Mmp14 (Matrix metalloproteinase-14), Mus musculus [P53690]

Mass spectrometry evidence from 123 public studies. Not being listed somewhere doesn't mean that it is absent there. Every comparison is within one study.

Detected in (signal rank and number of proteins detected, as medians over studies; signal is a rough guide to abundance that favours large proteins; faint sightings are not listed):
- lymph node fibroblastic reticular cells: #240 of 2800 (1 study)
- fibroblasts: #650 of 7900 (1 study)
- fetal liver HSPCs: #620 of 3800 (1 study)
- skin fibroblasts: #810 of 5400 (1 study)
- pulmonary artery smooth muscle cells: #530 of 2200 (1 study)
- 3T3-L1 adipocytes: #630 of 3000 (1 study)
- C2C12 cells: #900 of 6100 (2 studies, 510 to 1300)
- hepatoma cells: #1400 of 8600 (1 study)
- embryonic fibroblasts: #1200 of 6400 (20 studies, middle half 860 to 1900)
- tenocytes: #1500 of 6200 (1 study)
- Renca cells: #600 of 920 (1 study)
- LLC cells: #1500 of 5500 (1 study)
- blood plasma: #1100 of 2400 (1 study)
- C2C12 myotubes: #1400 of 3800 (3 studies, 900 to 2600)
- calvarial osteoblasts: #1800 of 4800 (1 study)
- NIH-3T3 cells: #1900 of 5300 (6 studies, 1200 to 2800)
- liver sinusoidal endothelial cells: #2200 of 6500 (1 study)
- lung fibroblasts: #2300 of 7100 (1 study)
- ML-1 cells: #2500 of 7000 (1 study)
- reprogrammed hepatocytes: #1900 of 3800 (1 study)
- B16 cells: #2400 of 5600 (1 study)
- MEF cells: #2300 of 5100 (1 study)
- primary myoblasts: #2300 of 5000 (2 studies, 1800 to 2900)
- cardiac outflow tract: #2600 of 6200 (1 study)
- pancreatic cancer cells: #2900 of 7100 (1 study)
- LM3 cells: #2800 of 5800 (1 study)
- E0771 cells: #2900 of 6000 (1 study)
- CLU177 cells: #2500 of 4100 (1 study)
- MH22a cells: #3100 of 6300 (1 study)
- somites: #3400 of 7500 (1 study)
- embryo head: #3300 of 7400 (1 study)
- pericytes: #2800 of 5000 (1 study)
- skin: #3000 of 5500 (2 studies, 1300 to 4700)
- paw skin: #3300 of 6900 (2 studies, 3000 to 3700)
- cortical astrocytes: #3300 of 6500 (1 study)
- testis: #4000 of 9600 (2 studies, 3200 to 4700)
- ovary: #3600 of 7900 (1 study)
- sciatic nerve: #3500 of 7100 (2 studies, 2500 to 4600)
- Hepa 1-6 cells: #3300 of 6100 (2 studies, 2500 to 4100)
- embryonic stem cells: #3200 of 5600 (2 studies, 2700 to 3600)
- CD8+ T cells: #3700 of 7700 (2 studies, 3200 to 4200)
- anterior presomitic mesoderm: #3700 of 7500 (1 study)
- colon: #3900 of 8200 (4 studies, 1800 to 5500)
- cancer-associated fibroblasts: #3300 of 5500 (1 study)
- Pfa1 cells: #2800 of 4100 (1 study)
- posterior presomitic mesoderm: #4000 of 7400 (1 study)
- intestinal epithelial cells: #4000 of 7300 (1 study)
- muscle stem cells: #3900 of 6900 (1 study)
- bone marrow-derived macrophages: #3800 of 6300 (2 studies, 3600 to 4000)
- liver: #3900 of 6000 (5 studies, 1400 to 6200)
- cultured microglia: #4400 of 7000 (1 study)
- spinal cord macrophages: #4900 of 8400 (1 study)
- hematopoietic progenitor cells: #4400 of 6600 (1 study)
- kidney glomerulus: #5300 of 8800 (1 study)
- thoracic aorta: #5000 of 7900 (1 study)
- B16-F10 cells: #4900 of 7400 (1 study)
- lung: #5500 of 9100 (2 studies, 5200 to 5800)
- large intestine: #5000 of 7300 (1 study)

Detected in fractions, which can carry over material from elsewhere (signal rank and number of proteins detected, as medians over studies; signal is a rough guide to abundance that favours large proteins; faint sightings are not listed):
- B16-F1R2 cells, extracellular vesicles: #58 of 1500 (1 study)
- prostate organoids, culture medium: #32 of 310 (1 study)
- B16-F10 cells, extracellular vesicles: #94 of 1400 (2 studies, 87 to 100)
- B16-F1 cells, extracellular vesicles: #120 of 1500 (1 study)
- pancreatic cancer cells, cell surface: #110 of 590 (1 study)
- dermal fibroblasts, culture medium: #120 of 440 (1 study)
- C2C12 cells, cytoplasm: #520 of 6900 (1 study)
- hepatic stellate cells, membranes: #480 of 3900 (1 study)
- fibroblasts, culture medium: #350 of 1900 (2 studies, 170 to 530)
- E0771 LM2 cells, plasma membrane: #700 of 3300 (1 study)
- C2C12 cells, nucleus: #1200 of 5800 (1 study)
- primary myoblasts, cytoplasm: #1100 of 3800 (1 study)

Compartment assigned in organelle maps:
- plasma membrane: E14TG2a cells

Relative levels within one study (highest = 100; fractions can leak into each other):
- paw skin 100, sciatic nerve 38, dorsal root ganglion 25
- fractions of 4T1 cells: small extracellular vesicles 100, blebbisomes 84, motile vesicles 59, 2800 g pellet 48, down to large extracellular vesicles 36

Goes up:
- Lactobacillus reuteri lysate vs untreated, day 8 of differentiation [3T3-L1 adipocytes differentiated in culture]: 1.9-fold (n=4)
- trametinib plus nintedanib (3 days) vs untreated [secreted proteins in concentrated culture supernatant of mouse 9091 pancreatic cancer cells]: 2.6-fold (n=3)
- trametinib plus nintedanib (7 days) vs untreated [secreted proteins in concentrated culture supernatant of mouse 9091 pancreatic cancer cells]: 2.4-fold (n=3)
- adenine-induced chronic kidney disease vs control diet, both vehicle-treated [tibial bone marrow of adult male C57BL/6JCrl mice]: 1.7-fold (n=5)
- Compound 27 Elovl1 inhibitor (5 days) vs vehicle [cytoplasmic fraction of bone marrow cells from INR leukemic mice co-cultured with bone marrow endothelial cells]: 3-fold (n=3)
- Compound 27 Elovl1 inhibitor (7 days) vs vehicle [membrane fraction of bone marrow cells from INR leukemic mice co-cultured with bone marrow endothelial cells]: 1.8-fold (n=3)
- LPS (24 h) vs untreated, wild type [bone marrow-derived macrophages from mice]: quantified only in WT LPS 24h (n=3)
- LPS (48 h) vs untreated, wild type [bone marrow-derived macrophages from mice]: quantified only in WT LPS 48h (n=3)
- LPS (10 ng/ml, 24 h) vs untreated [bone marrow-derived macrophages differentiated in vitro with M-CSF from C57BL/6J mice]: 13-fold (n=4)
- Psme3 siRNA vs control luciferase siRNA [mouse C2C12 myoblast cells]: 1.6-fold (n=2)
- DSS colitis day 10 vs healthy [decellularized extracellular matrix of colon from mice]: 2.7-fold (n=5)
- DSS colitis day 80 vs healthy [decellularized extracellular matrix of colon from mice]: 2-fold (n=5)
- CYLD-deficient vs wild-type, day 3 of reprogramming [mouse embryonic fibroblasts and early iPSC colonies during reprogramming with Yamanaka factors]: 2.5-fold (n=3)
- CYLD-deficient vs wild-type, day 4 of reprogramming [mouse embryonic fibroblasts and early iPSC colonies during reprogramming with Yamanaka factors]: 1.5-fold (n=3)
- wild-type Citrobacter rodentium infection vs uninfected [intestinal epithelial cells isolated from the colon of mice]: 1.5-fold (n=2)
- bleomycin-induced fibrosis at day 28 vs healthy day 0 [lung tissue of mice]: 2.3-fold (n=4)
- 32 °C vs 37 °C, both in 350 mOsm/l medium [quiescent primary lung fibroblasts from mice, grown to confluence in culture]: 1.6-fold (n=2)
- Neisseria OMVs (50 µg/mL, 24 h) vs PBS [mouse macrophages in culture]: 2.3-fold (n=3)
- valinomycin with oleic acid vs valinomycin alone [mouse NIH-3T3 fibroblasts]: quantified only in Valinomycin + oleic acid (n=3)

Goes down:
- Lactobacillus reuteri lysate vs untreated, day 2 of differentiation [3T3-L1 adipocytes differentiated in culture]: 1.5-fold (n=4)
- LPS plus dexamethasone vs LPS alone (24 h) [bone marrow-derived macrophages differentiated in vitro with M-CSF from C57BL/6J mice]: 2.2-fold (n=4)
- sorafenib vs DMSO [C2C12 mouse myotubes]: 2.5-fold (n=3)
- oxaliplatin (50 uM, 48 h) vs vehicle [cultured dorsal root ganglion explants of adult wild-type mice]: 2.5-fold (n=4)
- oxaliplatin (25 uM, 48 h) vs vehicle [cultured dorsal root ganglion explants of adult wild-type mice]: 2.1-fold (n=4)
- day 3 vs day 0 of reprogramming, wild-type [mouse embryonic fibroblasts and early iPSC colonies during reprogramming with Yamanaka factors]: 3.9-fold (n=3)
- day 3 vs day 0 of reprogramming, CYLD-deficient [mouse embryonic fibroblasts and early iPSC colonies during reprogramming with Yamanaka factors]: 2.4-fold (n=3)
- 200 nM halofuginone (5 h) vs untreated, in eIF2α S/S cells [mouse embryonic fibroblasts with wild-type eIF2α (S/S)]: 1.4-fold (n=2)
- 200 nM halofuginone (5 h) vs untreated, in eIF2α A/A cells [mouse embryonic fibroblasts with non-phosphorylatable eIF2α (S51A, A/A)]: 1.3-fold (n=2)
- Clpp knockout vs control, both with non-targeting siRNA [immortalized mouse embryonic fibroblasts]: 1.6-fold (n=3)
- Lonp1 siRNA knockdown (48 h) vs non-targeting siRNA [immortalized mouse embryonic fibroblasts]: 1.9-fold (n=3)
- Clpp knockout plus Lonp1 knockdown vs control [immortalized mouse embryonic fibroblasts]: 2.6-fold (n=3)
- Lonp1 siRNA knockdown vs non-targeting siRNA, both in Clpp knockout cells [immortalized mouse embryonic fibroblasts]: 1.5-fold (n=3)
- day 21 vs day 7 of osteogenic differentiation [matrix vesicles isolated from extracellular matrix of MC3T3-E1 mouse osteoblast cultures]: 1.5-fold (n=3)
- doxycycline-induced ERG expression vs untreated [secreted proteins in conditioned medium of mouse prostate organoids carrying a doxycycline-inducible ERG vector]: 2.6-fold (n=4)
- Pkp2 conditional knockout vs control [right ventricle of mice]: 2.2-fold (n=5)
- 14-week-old vs 4-week-old females [sciatic nerve of C57BL/6J mice]: 2.4-fold (n=3)

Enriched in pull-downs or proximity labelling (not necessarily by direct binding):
- ATG7(2) pull-down vs empty vector pull-down [anti-FLAG pull-downs from Atg7 knockout mouse embryonic fibroblasts]: 2.6-fold (n=3)

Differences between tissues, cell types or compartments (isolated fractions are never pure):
- MoVes vs small EVs [extracellular vesicles from mouse 4T1 breast cancer cells]: 1.5-fold lower (n=3)
- Lgr5-high cells vs Lgr5-low cells [Mus musculus]: 3.5-fold lower (n=12)
- nucleus vs whole cell input [mouse neural stem cells]: 1.8-fold higher (n=4)